CRISP1 – Cysteine-rich secretory protein 1 in Homo sapiens

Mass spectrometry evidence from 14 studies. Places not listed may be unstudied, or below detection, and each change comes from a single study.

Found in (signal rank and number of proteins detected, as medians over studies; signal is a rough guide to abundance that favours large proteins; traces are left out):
semen	#9 of 1300 (2 studies, 7 to 11)
seminal plasma	#18 of 460 (2 studies, 9 to 27)
sperm	#100 of 2600 (9 studies, middle half 71 to 130)
seminal vesicle	#930 of 1800 (1 study)
uterine fluid	#1600 of 2400 (1 study)

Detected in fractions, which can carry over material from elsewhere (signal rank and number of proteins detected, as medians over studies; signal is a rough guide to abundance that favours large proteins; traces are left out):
seminal plasma, extracellular vesicles	#60 of 720 (1 study)